Title: Homo sapiens Zinc finger protein 850 (ZNF850)

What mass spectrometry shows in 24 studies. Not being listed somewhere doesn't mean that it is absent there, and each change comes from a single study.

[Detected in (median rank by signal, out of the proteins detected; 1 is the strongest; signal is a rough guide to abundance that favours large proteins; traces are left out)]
Flp-In T-REx 293 cells [no. 2400 of 8300 (1 study)]
D283 Med cells [no. 4500 of 9600 (1 study)]
embryoid bodies [no. 5300 of 9500 (1 study)]
induced pluripotent stem cells [no. 5700 of 9600 (3 studies, 2500 to 6600)]
HEK293 cells [no. 6100 of 9800 (2 studies, 5900 to 6400)]
trophectoderm-like cells [no. 5900 of 8600 (1 study)]
1321N1 cells [no. 6700 of 11000 (1 study)]
HCT116 cells [no. 6900 of 11000 (1 study)]
Huh7 cells [no. 7200 of 11000 (1 study)]
iPSC-derived cardiomyocytes [no. 7500 of 11000 (1 study)]

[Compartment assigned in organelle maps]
nucleus [NCI-H1975 cells, NCI-H727 cells]

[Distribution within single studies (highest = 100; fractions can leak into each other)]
HCC1143 cells 100, MDA-MB-157 cells 86, CAL-51 cells 67, HCC1419 cells 62, down to SUM149PT cells 46
HCC1599 cells 100, MDA-MB-453 cells 69, MDA-MB-468 cells 62, MDA-MB-231 cells 52, down to HCC1937 cells 39
SEM cells 100, RCH-ACV cells 77, KOPN-8 cells 69, MOLT-13 cells 66, down to Jurkat cells 18

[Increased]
crude chromatin fraction of human HEK293 cells; heat shock vs control: 1.9-fold (n=3)
crude chromatin fraction of human HEK293 cells; heat shock followed by recovery vs control: 1.9-fold (n=3)
human HT-1080 fibrosarcoma cells; elesclomol with CuCl2 vs vehicle (DMSO): 1.6-fold (n=3)
human SEM B-cell acute lymphoblastic leukemia cells carrying an auxin-inducible degron on CTCF; CTCF degradation by IAA (48 h) vs untreated: 1.3-fold (n=3)

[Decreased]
10-week cortical organoids differentiated from human induced pluripotent stem cells vs human induced pluripotent stem cells (UCLiOO017-A-1 line); cortical organoids (IDMA medium) vs undifferentiated iPSCs: quantified only in iPSC (n=3)
cultured human cells (FamC set); Torin plus ATR inhibitor vs Torin alone: 1.3-fold (n=4)
embryoid bodies differentiated from human HS980 embryonic stem cells vs human HS980 embryonic stem cells; embryoid body differentiation vs undifferentiated stem cells: 1.3-fold (n=3)
human HEK293 cells; ATP5F1B knockout vs wild type: 1.5-fold (n=3)
human HEK cells with inducible His-tagged SPG7; doxycycline-induced SPG7 E409Q vs uninduced (DMSO): 1.7-fold (n=5)
induced hepatocytes differentiated from human iPSCs in culture vs human induced pluripotent stem cells; induced hepatocytes vs iPSCs, both control: quantified only in iPSC control (n=5)
human induced pluripotent stem cells differentiated into keratinocytes in culture; day 17 of differentiation vs day 0: 1.7-fold (n=5)
human KOLF2.1J iPSCs differentiated into neurons in culture; day 3 of neuronal differentiation vs undifferentiated iPSCs: 1.8-fold (n=5)
human naive pluripotent stem cells differentiated in 2D culture toward trophectoderm; 2% DMSO vs N2B27 medium without DMSO: 1.5-fold

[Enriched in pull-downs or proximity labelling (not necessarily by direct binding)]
streptavidin pull-downs of biotinylated proteins from human RKO cells expressing TurboID-TRIM52 vs streptavidin pull-downs of biotinylated proteins from human RKO cells expressing TurboID-EGFP; TurboID-TRIM52 pull-down vs TurboID-EGFP pull-down, both with epoxomicin: quantified only in TRIM52 epoxomicin (n=3)
Ni-NTA pull-downs of RNF4-TULIP2 constructs from human U2OS cells; RNF4-TULIP2 pull-down vs RNF4-TULIP2-ΔGG pull-down: quantified only in RNF4-TULIP2 (n=2)